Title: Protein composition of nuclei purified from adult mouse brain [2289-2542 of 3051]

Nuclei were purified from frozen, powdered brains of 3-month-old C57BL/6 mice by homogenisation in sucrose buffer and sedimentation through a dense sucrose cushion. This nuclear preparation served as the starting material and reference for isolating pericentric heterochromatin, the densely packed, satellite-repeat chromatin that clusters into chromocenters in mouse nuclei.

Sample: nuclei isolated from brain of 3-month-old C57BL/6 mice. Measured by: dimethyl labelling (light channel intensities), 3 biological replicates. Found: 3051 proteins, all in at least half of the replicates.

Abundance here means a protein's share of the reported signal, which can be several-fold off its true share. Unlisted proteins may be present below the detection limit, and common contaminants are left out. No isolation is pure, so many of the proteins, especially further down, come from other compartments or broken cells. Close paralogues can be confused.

2289. Nr3c1 – Glucocorticoid receptor [P06537]; 6.8 ppm
2290. Akt1 – RAC-alpha serine/threonine-protein kinase [P31750]; 6.8 ppm, detected in 2 of 3
2291. Ddrgk1 – DDRGK domain-containing protein 1 [Q80WW9]; 6.8 ppm
2292. Cap2 – Adenylyl cyclase-associated protein 2 [Q9CYT6]; 6.7 ppm
2293. C2cd2l – Phospholipid transfer protein C2CD2L [Q80X80]; 6.7 ppm, detected in 2 of 3
2294. Mmut – Methylmalonyl-CoA mutase, mitochondrial [P16332]; 6.7 ppm, detected in 2 of 3
2295. Hid1 – Protein HID1 [Q8R1F6]; 6.7 ppm, detected in 2 of 3
2296. Med6 – Mediator of RNA polymerase II transcription subunit 6 [Q921D4]; 6.7 ppm
2297. Zcrb1 – Zinc finger CCHC-type and RNA-binding motif-containing protein 1 [Q9CZ96]; 6.7 ppm
2298. Fto – Alpha-ketoglutarate-dependent dioxygenase FTO [Q8BGW1]; 6.7 ppm
2299. Med13 – Mediator of RNA polymerase II transcription subunit 13 [Q5SWW4]; 6.7 ppm
2300. Prss3b – trypsin [Q9CPN9]; 6.7 ppm, detected in 2 of 3
2301. Ap3m2 – AP-3 complex subunit mu-2 [Q8R2R9]; 6.6 ppm, detected in 2 of 3
2302. Rragc/Rragd – Ras-related GTP-binding protein C [Q99K70]; 6.6 ppm
2303. Hectd3 – E3 ubiquitin-protein ligase HECTD3 [Q3U487]; 6.6 ppm
2304. Pfkl – ATP-dependent 6-phosphofructokinase, liver type [P12382]; 6.6 ppm, detected in 2 of 3
2305. Aff4 – AF4/FMR2 family member 4 [Q9ESC8]; 6.6 ppm
2306. Git1 – ARF GTPase-activating protein GIT1 [Q68FF6]; 6.6 ppm
2307. Pfdn5 – Prefoldin subunit 5 [Q9WU28]; 6.6 ppm
2308. Abcb1a – ATP-dependent translocase ABCB1 [P21447]; 6.6 ppm, detected in 2 of 3
2309. Vcl – Vinculin [Q64727]; 6.6 ppm
2310. Metap2 – Methionine aminopeptidase 2 [O08663]; 6.5 ppm
2311. Lap3 – Cytosol aminopeptidase [Q9CPY7]; 6.5 ppm, detected in 2 of 3
2312. Ap1m1 – AP-1 complex subunit mu-1 [P35585]; 6.5 ppm, detected in 2 of 3
2313. Cgnl1 – Cingulin-like protein 1 [Q6AW69]; 6.5 ppm
2314. Ing5 – Inhibitor of growth protein 5 [Q9D8Y8]; 6.5 ppm, detected in 2 of 3
2315. Supt7l – STAGA complex 65 subunit gamma [Q9CZV5]; 6.5 ppm, detected in 2 of 3
2316. Nbea – Neurobeachin [Q9EPN1]; 6.4 ppm
2317. Sec24b – SEC24 homolog B, COPII coat complex component [Q80ZX0]; 6.4 ppm
2318. Cbfa2t3 – Protein CBFA2T3 [O54972]; 6.4 ppm, detected in 2 of 3
2319. Stau1 – Double-stranded RNA-binding protein Staufen homolog 1 [Q9Z108]; 6.4 ppm
2320. Tmx1 – Thioredoxin-related transmembrane protein 1 [Q8VBT0]; 6.4 ppm
2321. Tmem43 – Transmembrane protein 43 [Q9DBS1]; 6.4 ppm, detected in 2 of 3
2322. Hgs – Hepatocyte growth factor-regulated tyrosine kinase substrate [Q99LI8]; 6.4 ppm, detected in 2 of 3
2323. Lamtor5 – Ragulator complex protein LAMTOR5 [Q9D1L9]; 6.4 ppm, detected in 2 of 3
2324. Aldh9a1 – 4-trimethylaminobutyraldehyde dehydrogenase [Q9JLJ2]; 6.4 ppm, detected in 2 of 3
2325. Pdpr – Pyruvate dehydrogenase phosphatase regulatory subunit, mitochondrial [Q7TSQ8]; 6.3 ppm, detected in 2 of 3
2326. Arf5 – ADP-ribosylation factor 5 [P84084]; 6.3 ppm, detected in 2 of 3
2327. Pdcd11 – Protein RRP5 homolog [Q6NS46]; 6.3 ppm
2328. Fahd2a – Oxaloacetate tautomerase Fahd2a, mitochondrial [Q3TC72]; 6.3 ppm, detected in 2 of 3
2329. Nfib – Nuclear factor 1 B-type [P97863]; 6.3 ppm
2330. Exosc2 – Exosome complex component RRP4 [Q8VBV3]; 6.3 ppm
2331. Gnai1/Gnai3 – Guanine nucleotide-binding protein G(i) subunit alpha-1 [B2RSH2]; 6.3 ppm
2332. Ddx39a – ATP-dependent RNA helicase DDX39A [Q8VDW0]; 6.3 ppm, detected in 2 of 3
2333. Ppp1r9a – Protein phosphatase 1, regulatory subunit 9A [H3BKQ7]; 6.2 ppm
2334. Bcas1 – Breast carcinoma-amplified sequence 1 homolog [Q80YN3]; 6.2 ppm, detected in 2 of 3
2335. Grk2 – Beta-adrenergic receptor kinase 1 [Q99MK8]; 6.2 ppm, detected in 2 of 3
2336. Mydgf – Myeloid-derived growth factor [Q9CPT4]; 6.2 ppm
2337. Arb2a – Cotranscriptional regulator ARB2A [Q3TNH5]; 6.2 ppm, detected in 2 of 3
2338. Nap1l3 – Nucleosome assembly protein 1-like 3 [Q794H2]; 6.2 ppm, detected in 2 of 3
2339. Acacb – Acetyl-CoA carboxylase 2 [E9Q4Z2]; 6.2 ppm, detected in 2 of 3
2340. Kctd18 – Potassium channel tetramerisation domain containing 18 [E0CZ26]; 6.2 ppm
2341. Dbnl – Drebrin-like protein [Q62418]; 6.2 ppm, detected in 2 of 3
2342. Ryr2 – Ryanodine receptor 2 [E9Q401]; 6.1 ppm, detected in 2 of 3
2343. Shmt2 – Serine hydroxymethyltransferase, mitochondrial [Q9CZN7]; 6.1 ppm, detected in 2 of 3
2344. Aldh18a1 – Delta-1-pyrroline-5-carboxylate synthase [Q9Z110]; 6.1 ppm
2345. Abhd6 – Monoacylglycerol lipase ABHD6 [Q8R2Y0]; 6.1 ppm
2346. Cdc42 – Cell division control protein 42 homolog [P60766]; 6.1 ppm
2347. Usp14 – Ubiquitin carboxyl-terminal hydrolase 14 [Q9JMA1]; 6.1 ppm
2348. Mia2 – Melanoma inhibitory activity protein 2 [Q91ZV0]; 6.1 ppm, detected in 2 of 3
2349. Scfd2 – Sec1 family domain-containing protein 2 [Q8BTY8]; 6.1 ppm
2350. Taf12 – Transcription initiation factor TFIID subunit 12 [Q8VE65]; 6.1 ppm, detected in 2 of 3
2351. Cops4 – COP9 signalosome complex subunit 4 [O88544]; 6 ppm, detected in 2 of 3
2352. Ube4a – Ubiquitin conjugation factor E4 A [E9Q735]; 6 ppm
2353. Them4 – Acyl-coenzyme A thioesterase THEM4 [Q3UUI3]; 6 ppm
2354. Spr – Sepiapterin reductase [Q64105]; 6 ppm, detected in 2 of 3
2355. Tnrc6b – Trinucleotide repeat-containing gene 6B protein [Q8BKI2]; 6 ppm
2356. Scoc – Short coiled-coil protein [Q78YZ6]; 6 ppm, detected in 2 of 3
2357. Uhrf2 – E3 ubiquitin-protein ligase UHRF2 [Q7TMI3]; 6 ppm, detected in 2 of 3
2358. Jph4 – Junctophilin-4 [Q80WT0]; 6 ppm, detected in 2 of 3
2359. Sec63 – Translocation protein SEC63 homolog [Q8VHE0]; 6 ppm
2360. Cdk19 – Cyclin-dependent kinase 19 [Q8BWD8]; 6 ppm
2361. Kmt2d – Histone-lysine N-methyltransferase 2D [Q6PDK2]; 6 ppm
2362. Gtf2h3 – General transcription factor IIH subunit 3 [Q8VD76]; 5.9 ppm, detected in 2 of 3
2363. Bzw1 – eIF5-mimic protein 2 [Q9CQC6]; 5.9 ppm, detected in 2 of 3
2364. Rbmx2 – RNA-binding motif protein, X-linked 2 [Q8R0F5]; 5.9 ppm, detected in 2 of 3
2365. Nt5c – 5'(3')-deoxyribonucleotidase, cytosolic type [Q9JM14]; 5.9 ppm
2366. Akr7a2 – Aflatoxin B1 aldehyde reductase member 2 [Q8CG76]; 5.9 ppm, detected in 2 of 3
2367. Gsn – Gelsolin [P13020]; 5.9 ppm, detected in 2 of 3
2368. Eif2a – Eukaryotic translation initiation factor 2A [Q8BJW6]; 5.9 ppm, detected in 2 of 3
2369. Msh6 – DNA mismatch repair protein Msh6 [P54276]; 5.9 ppm
2370. Ptdss2 – Phosphatidylserine synthase 2 [Q9Z1X2]; 5.9 ppm, detected in 2 of 3
2371. Clptm1 – Putative lipid scramblase CLPTM1 [Q8VBZ3]; 5.9 ppm, detected in 2 of 3
2372. Ebp – 3-beta-hydroxysteroid-Delta(8),Delta(7)-isomerase [P70245]; 5.8 ppm, detected in 2 of 3
2373. Brcc3 – Lys-63-specific deubiquitinase BRCC36 [P46737]; 5.8 ppm
2374. Dhx16 – Pre-mRNA-splicing factor ATP-dependent RNA helicase DHX16 [G3X8X0]; 5.8 ppm, detected in 2 of 3
2375. Sdcbp – Syntenin-1 [O08992]; 5.8 ppm, detected in 2 of 3
2376. Afdn – Afadin [Q9QZQ1]; 5.8 ppm, detected in 2 of 3
2377. Pknox1 – Homeobox protein PKNOX1 [O70477]; 5.8 ppm
2378. Atl3 – Atlastin-3 [Q91YH5]; 5.8 ppm, detected in 2 of 3
2379. Med31 – Mediator of RNA polymerase II transcription subunit 31 [Q9CXU1]; 5.8 ppm, detected in 2 of 3
2380. Atg7 – Ubiquitin-like modifier-activating enzyme ATG7 [Q9D906]; 5.7 ppm, detected in 2 of 3
2381. Polr1d – DNA-directed RNA polymerases I and III subunit RPAC2 [P97304]; 5.7 ppm, detected in 2 of 3
2382. Armc1 – Armadillo repeat-containing protein 1 [Q9D7A8]; 5.7 ppm
2383. Atl2 – Atlastin-2 [Q6PA06]; 5.7 ppm, detected in 2 of 3
2384. Prep – Prolyl endopeptidase [Q9QUR6]; 5.7 ppm, detected in 2 of 3
2385. Uprt – Uracil phosphoribosyltransferase homolog [B1AVZ0]; 5.7 ppm
2386. Gtf2a1 – Transcription initiation factor IIA subunit 1 [Q99PM3]; 5.7 ppm, detected in 2 of 3
2387. Pgp – Glycerol-3-phosphate phosphatase [Q8CHP8]; 5.7 ppm, detected in 2 of 3
2388. Gsk3a – Glycogen synthase kinase-3 alpha [Q2NL51]; 5.7 ppm
2389. Pym1 – Partner of Y14 and mago [Q8CHP5]; 5.6 ppm, detected in 2 of 3
2390. Lancl2 – LanC-like protein 2 [Q9JJK2]; 5.6 ppm
2391. Dpm1 – Dolichol-phosphate mannosyltransferase subunit 1 [O70152]; 5.6 ppm
2392. Ndufa11 – NADH dehydrogenase [ubiquinone] 1 alpha subcomplex subunit 11 [Q9D8B4]; 5.5 ppm, detected in 2 of 3
2393. Bod1 – Biorientation of chromosomes in cell division protein 1 [Q5SQY2]; 5.5 ppm
2394. Apex1 – DNA repair nuclease/redox regulator APEX1 [P28352]; 5.5 ppm, detected in 2 of 3
2395. Foxj2 – Forkhead box protein J2 [Q9ES18]; 5.5 ppm, detected in 2 of 3
2396. Wrap53 – Telomerase Cajal body protein 1 [Q8VC51]; 5.5 ppm
2397. Mcat – Malonyl-CoA-acyl carrier protein transacylase, mitochondrial [Q8R3F5]; 5.5 ppm
2398. Nptxr – Neuronal pentraxin receptor [Q99J85]; 5.5 ppm
2399. Fam177a1 – Protein FAM177A1 [Q8BR63]; 5.5 ppm, detected in 2 of 3
2400. Dbt – Lipoamide acyltransferase component of branched-chain alpha-keto acid dehydrogenase complex, mitochondrial [P53395]; 5.4 ppm
2401. Ppp4r2 – Serine/threonine-protein phosphatase 4 regulatory subunit 2 [Q0VGB7]; 5.4 ppm
2402. Oplah – 5-oxoprolinase [Q8K010]; 5.4 ppm, detected in 2 of 3
2403. Ttc1 – Tetratricopeptide repeat protein 1 [Q91Z38]; 5.4 ppm, detected in 2 of 3
2404. Rsrp1 – Arginine/serine-rich protein 1 [Q3UC65]; 5.4 ppm, detected in 2 of 3
2405. Pigt – GPI-anchor transamidase component PIGT [Q8BXQ2]; 5.4 ppm, detected in 2 of 3
2406. Dctn4 – Dynactin subunit 4 [Q8CBY8]; 5.4 ppm, detected in 2 of 3
2407. Urb1 – Nucleolar pre-ribosomal-associated protein 1 [Q571H0]; 5.4 ppm
2408. Dtx3 – Probable E3 ubiquitin-protein ligase DTX3 [Q80V91]; 5.4 ppm, detected in 2 of 3
2409. Acan – Aggrecan core protein [Q61282]; 5.4 ppm, detected in 2 of 3
2410. Bckdha – 2-oxoisovalerate dehydrogenase subunit alpha, mitochondrial [P50136]; 5.4 ppm, detected in 2 of 3
2411. Sun2 – SUN domain-containing protein 2 [Q8BJS4]; 5.4 ppm, detected in 2 of 3
2412. Bap1 – Ubiquitin carboxyl-terminal hydrolase BAP1 [Q99PU7]; 5.3 ppm
2413. Ahi1 – Jouberin [Q8K3E5]; 5.3 ppm
2414. Cpne2 – Copine-2 [P59108]; 5.3 ppm, detected in 2 of 3
2415. Ndufs6 – NADH dehydrogenase [ubiquinone] iron-sulfur protein 6, mitochondrial [P52503]; 5.3 ppm, detected in 2 of 3
2416. Igsf8 – Immunoglobulin superfamily member 8 [Q8R366]; 5.3 ppm
2417. Mtnd4 – NADH-ubiquinone oxidoreductase chain 4 [P03911]; 5.3 ppm
2418. Shprh – E3 ubiquitin-protein ligase SHPRH [Q7TPQ3]; 5.3 ppm, detected in 2 of 3
2419. Swi5 – DNA repair protein SWI5 homolog [Q8K3D3]; 5.3 ppm, detected in 2 of 3
2420. Mios – GATOR2 complex protein MIOS [Q8VE19]; 5.3 ppm, detected in 2 of 3
2421. Vrk3 – Serine/threonine-protein kinase VRK3 [Q8K3G5]; 5.3 ppm, detected in 2 of 3
2422. Vrk1 – Serine/threonine-protein kinase VRK1 [Q80X41]; 5.3 ppm, detected in 2 of 3
2423. Exosc5 – Exosome complex component RRP46 [Q9CRA8]; 5.3 ppm, detected in 2 of 3
2424. Gria2 – Glutamate receptor 2 [P23819]; 5.2 ppm, detected in 2 of 3
2425. Larp4 – La-related protein 4 [Q8BWW4]; 5.2 ppm
2426. Cacnb4 – Voltage-dependent L-type calcium channel subunit beta-4 [Q8R0S4]; 5.2 ppm, detected in 2 of 3
2427. Rbm19 – Probable RNA-binding protein 19 [Q8R3C6]; 5.2 ppm
2428. rp9 – Retinitis pigmentosa 9 protein homolog [P97762]; 5.2 ppm, detected in 2 of 3
2429. Prkaca – cAMP-dependent protein kinase catalytic subunit alpha [P05132]; 5.2 ppm, detected in 2 of 3
2430. Glg1 – Golgi apparatus protein 1 [Q61543]; 5.2 ppm
2431. Dcaf8 – DDB1- and CUL4-associated factor 8 [Q8N7N5]; 5.2 ppm, detected in 2 of 3
2432. Exog – Nuclease EXOG, mitochondrial [Q8C163]; 5.2 ppm, detected in 2 of 3
2433. Creld1 – Protein disulfide isomerase Creld1 [Q91XD7]; 5.2 ppm, detected in 2 of 3
2434. Agpat3 – 1-acyl-sn-glycerol-3-phosphate acyltransferase gamma [Q9D517]; 5.2 ppm, detected in 2 of 3
2435. Nckipsd – NCK-interacting protein with SH3 domain [Q9ESJ4]; 5.1 ppm
2436. Map2k1 – Dual specificity mitogen-activated protein kinase kinase 1 [P31938]; 5.1 ppm, detected in 2 of 3
2437. Tst – Thiosulfate sulfurtransferase [P52196]; 5.1 ppm, detected in 2 of 3
2438. Naa25 – N-alpha-acetyltransferase 25, NatB auxiliary subunit [Q8BWZ3]; 5.1 ppm, detected in 2 of 3
2439. Tef – Thyrotroph embryonic factor [Q9JLC6]; 5.1 ppm, detected in 2 of 3
2440. Rps6ka4 – Ribosomal protein S6 kinase alpha-4 [Q9Z2B9]; 5.1 ppm, detected in 2 of 3
2441. Calcoco1 – Calcium-binding and coiled-coil domain-containing protein 1 [Q8CGU1]; 5.1 ppm, detected in 2 of 3
2442. Hsdl2 – Hydroxysteroid dehydrogenase-like protein 2 [Q2TPA8]; 5.1 ppm, detected in 2 of 3
2443. Tars3 – Threonine--tRNA ligase 2, cytoplasmic [Q8BLY2]; 5.1 ppm, detected in 2 of 3
2444. Srp19 – Signal recognition particle 19 kDa protein [Q9D7A6]; 5.1 ppm, detected in 2 of 3
2445. Crk – Adapter molecule crk [Q64010]; 5.1 ppm
2446. Naga – Alpha-N-acetylgalactosaminidase [Q9QWR8]; 5 ppm, detected in 2 of 3
2447. Atxn10 – Ataxin-10 [P28658]; 5 ppm, detected in 2 of 3
2448. Gcat – 2-amino-3-ketobutyrate coenzyme A ligase, mitochondrial [O88986]; 5 ppm, detected in 2 of 3
2449. Eif4e2 – Eukaryotic translation initiation factor 4E type 2 [Q8BMB3]; 5 ppm
2450. Aldh1b1 – Aldehyde dehydrogenase X, mitochondrial [Q9CZS1]; 5 ppm, detected in 2 of 3
2451. Tspyl4 – Testis-specific Y-encoded-like protein 4 [Q8VD63]; 5 ppm
2452. Paip1 – Polyadenylate-binding protein-interacting protein 1 [Q8VE62]; 5 ppm
2453. Ltn1 – E3 ubiquitin-protein ligase listerin [Q6A009]; 5 ppm, detected in 2 of 3
2454. Taf2 – Transcription initiation factor TFIID subunit 2 [Q8C176]; 5 ppm
2455. Sez6l2 – Seizure 6-like protein 2 [Q4V9Z5]; 5 ppm
2456. Selenoo – Protein adenylyltransferase SelO, mitochondrial [Q9DBC0]; 5 ppm
2457. Gnaq – Guanine nucleotide-binding protein G(q) subunit alpha [P21279]; 5 ppm
2458. Nadk2 – NAD kinase 2, mitochondrial [Q8C5H8]; 5 ppm, detected in 2 of 3
2459. Fbxw11 – F-box/WD repeat-containing protein 11 [Q5SRY7]; 5 ppm, detected in 2 of 3
2460. Mtor – Serine/threonine-protein kinase mTOR [Q9JLN9]; 4.9 ppm, detected in 2 of 3
2461. Nsfl1c – NSFL1 cofactor p47 [Q9CZ44]; 4.9 ppm
2462. Ccdc124 – Coiled-coil domain-containing protein 124 [Q9D8X2]; 4.9 ppm, detected in 2 of 3
2463. Pip5k1c – Phosphatidylinositol 4-phosphate 5-kinase type-1 gamma [O70161]; 4.9 ppm, detected in 2 of 3
2464. Slc4a10 – Sodium-driven chloride bicarbonate exchanger [Q5DTL9]; 4.9 ppm, detected in 2 of 3
2465. Srcin1 – SRC kinase signaling inhibitor 1 [Q9QWI6]; 4.9 ppm
2466. Rdx – Radixin [P26043]; 4.9 ppm, detected in 2 of 3
2467. Cops5 – COP9 signalosome complex subunit 5 [O35864]; 4.9 ppm, detected in 2 of 3
2468. Smad4 – Mothers against decapentaplegic homolog 4 [P97471]; 4.9 ppm
2469. G6pdx – Glucose-6-phosphate 1-dehydrogenase X [Q00612]; 4.8 ppm
2470. Cmpk1 – UMP-CMP kinase [Q9DBP5]; 4.8 ppm, detected in 2 of 3
2471. Rfx3 – Transcription factor RFX3 [P48381]; 4.8 ppm
2472. Tada3 – Transcriptional adapter 3 [Q8R0L9]; 4.8 ppm
2473. Lamp1 – Lysosome-associated membrane glycoprotein 1 [P11438]; 4.8 ppm, detected in 2 of 3
2474. Pten – Phosphatidylinositol 3,4,5-trisphosphate 3-phosphatase and dual-specificity protein phosphatase PTEN [O08586]; 4.8 ppm, detected in 2 of 3
2475. Ca8 – Carbonic anhydrase-related protein [P28651]; 4.7 ppm, detected in 2 of 3
2476. Yeats2 – YEATS domain-containing protein 2 [Q3TUF7]; 4.7 ppm
2477. Kbtbd11 – Kelch repeat and BTB domain-containing protein 11 [Q8BNW9]; 4.7 ppm
2478. Pdcd6ip – Programmed cell death 6-interacting protein [Q9WU78]; 4.7 ppm, detected in 2 of 3
2479. Wasf3 – Actin-binding protein WASF3 [Q8VHI6]; 4.7 ppm, detected in 2 of 3
2480. Epc1 – Enhancer of polycomb homolog 1 [Q8C9X6]; 4.6 ppm, detected in 2 of 3
2481. Eps15l1 – Epidermal growth factor receptor substrate 15-like 1 [Q60902]; 4.6 ppm
2482. Rab35 – Ras-related protein Rab-35 [Q6PHN9]; 4.6 ppm
2483. Rrp7a – Ribosomal RNA-processing protein 7 homolog A [Q9D1C9]; 4.6 ppm, detected in 2 of 3
2484. Dctn5 – Dynactin subunit 5 [Q9QZB9]; 4.6 ppm
2485. Ing2 – Inhibitor of growth protein 2 [Q9ESK4]; 4.6 ppm
2486. Ppp2r5d – Serine/threonine-protein phosphatase 2A 56 kDa regulatory subunit [Q91V89]; 4.6 ppm, detected in 2 of 3
2487. Trio – Triple functional domain protein [Q0KL02]; 4.6 ppm, detected in 2 of 3
2488. Taf9b – Transcription initiation factor TFIID subunit 9B [Q6NZA9]; 4.6 ppm, detected in 2 of 3
2489. Tgm2 – Protein-glutamine gamma-glutamyltransferase 2 [P21981]; 4.5 ppm
2490. Cntnap1 – Contactin-associated protein 1 [O54991]; 4.5 ppm, detected in 2 of 3
2491. Dcun1d1 – DCN1-like protein 1 [Q9QZ73]; 4.5 ppm, detected in 2 of 3
2492. Tnks1bp1 – 182 kDa tankyrase-1-binding protein [P58871]; 4.5 ppm, detected in 2 of 3
2493. Plekhb1 – Pleckstrin homology domain-containing family B member 1 [Q9QYE9]; 4.5 ppm, detected in 2 of 3
2494. Exoc7 – Exocyst complex component 7 [O35250]; 4.5 ppm
2495. Tbl2 – Transducin beta-like protein 2 [Q9R099]; 4.5 ppm
2496. Scyl1 – N-terminal kinase-like protein [Q9EQC5]; 4.5 ppm
2497. Max – Protein max [P28574]; 4.5 ppm, detected in 2 of 3
2498. Stx1a – Syntaxin-1A [O35526]; 4.4 ppm
2499. Mccc1 – Methylcrotonoyl-CoA carboxylase subunit alpha, mitochondrial [Q99MR8]; 4.4 ppm, detected in 2 of 3
2500. Vps16 – Vacuolar protein sorting-associated protein 16 homolog [Q920Q4]; 4.4 ppm
2501. Slmap – Sarcolemmal membrane-associated protein [Q3URD3]; 4.4 ppm, detected in 2 of 3
2502. Zmat3 – Zinc finger matrin-type protein 3 [O54836]; 4.4 ppm
2503. Smpd4 – Sphingomyelin phosphodiesterase 4 [Q6ZPR5]; 4.4 ppm
2504. Dst – Dystonin [Q91ZU6]; 4.4 ppm
2505. Ppp1r12a – Protein phosphatase 1 regulatory subunit 12A [Q9DBR7]; 4.4 ppm
2506. Ptpn5 – Tyrosine-protein phosphatase non-receptor type 5 [P54830]; 4.4 ppm
2507. Get4 – Golgi to ER traffic protein 4 homolog [Q9D1H7]; 4.4 ppm
2508. Tfg – TFG protein [Q9Z1A1]; 4.3 ppm
2509. Pde2a – cGMP-dependent 3',5'-cyclic phosphodiesterase [Q922S4]; 4.3 ppm
2510. Rfx1 – MHC class II regulatory factor RFX1 [P48377]; 4.3 ppm, detected in 2 of 3
2511. Coq9 – Ubiquinone biosynthesis protein COQ9, mitochondrial [Q8K1Z0]; 4.3 ppm, detected in 2 of 3
2512. Drosha – Ribonuclease 3 [Q5HZJ0]; 4.3 ppm
2513. Nfya – Nuclear transcription factor Y subunit alpha [P23708]; 4.3 ppm
2514. Exosc8 – Exosome complex component RRP43 [Q9D753]; 4.3 ppm, detected in 2 of 3
2515. Mrps22 – Small ribosomal subunit protein mS22 [Q9CXW2]; 4.3 ppm
2516. Dync1i1 – Cytoplasmic dynein 1 intermediate chain 1 [O88485]; 4.3 ppm
2517. Fahd1 – Oxaloacetate tautomerase FAHD1, mitochondrial [Q8R0F8]; 4.2 ppm
2518. Coro1b – Coronin-1B [Q9WUM3]; 4.2 ppm, detected in 2 of 3
2519. Agpat4 – 1-acyl-sn-glycerol-3-phosphate acyltransferase delta [Q8K4X7]; 4.2 ppm, detected in 2 of 3
2520. Mapk14 – Mitogen-activated protein kinase 14 [P47811]; 4.2 ppm, detected in 2 of 3
2521. Aars1 – Alanine--tRNA ligase, cytoplasmic [Q8BGQ7]; 4.2 ppm
2522. Picalm – Phosphatidylinositol-binding clathrin assembly protein [Q7M6Y3]; 4.2 ppm, detected in 2 of 3
2523. Septin4 – Septin-4 [P28661]; 4.2 ppm, detected in 2 of 3
2524. Pdap1 – 28 kDa heat- and acid-stable phosphoprotein [Q3UHX2]; 4.2 ppm, detected in 2 of 3
2525. Steep1 – STING ER exit protein [Q8VDP2]; 4.2 ppm, detected in 2 of 3
2526. Ppp6r3 – Serine/threonine-protein phosphatase 6 regulatory subunit 3 [Q922D4]; 4.1 ppm
2527. Praf2 – PRA1 family protein 2 [Q9JIG8]; 4.1 ppm, detected in 2 of 3
2528. Anapc4 – Anaphase-promoting complex subunit 4 [Q91W96]; 4.1 ppm
2529. Hmgn5 – High mobility group nucleosome-binding domain-containing protein 5 [Q9JL35]; 4.1 ppm, detected in 2 of 3
2530. Septin9 – Septin-9 [Q80UG5]; 4.1 ppm, detected in 2 of 3
2531. Gna11 – Guanine nucleotide-binding protein subunit alpha-11 [P21278]; 4.1 ppm
2532. Gabbr1 – Gamma-aminobutyric acid type B receptor subunit 1 [Q9WV18]; 4.1 ppm, detected in 2 of 3
2533. Bcat1 – Branched-chain-amino-acid aminotransferase, cytosolic [P24288]; 4 ppm, detected in 2 of 3
2534. Septin8 – Septin-8 [Q8CHH9]; 4 ppm, detected in 2 of 3
2535. Dhrs7 – Dehydrogenase/reductase SDR family member 7 [Q9CXR1]; 4 ppm, detected in 2 of 3
2536. Mboat7 – Membrane-bound acylglycerophosphatidylinositol O-acyltransferase MBOAT7 [Q8CHK3]; 4 ppm, detected in 2 of 3
2537. Hat1 – Histone acetyltransferase type B catalytic subunit [Q8BY71]; 4 ppm
2538. Exoc5 – Exocyst complex component 5 [Q3TPX4]; 4 ppm
2539. Tceal1 – Transcription elongation factor A protein-like 1 [Q921P9]; 4 ppm, detected in 2 of 3
2540. Agps – Alkyldihydroxyacetonephosphate synthase, peroxisomal [Q8C0I1]; 4 ppm, detected in 2 of 3
2541. Spcs2 – Signal peptidase complex subunit 2 [Q9CYN2]; 4 ppm, detected in 2 of 3
2542. Kiaa0513 – Uncharacterized protein KIAA0513 [Q8R0A7]; 4 ppm, detected in 2 of 3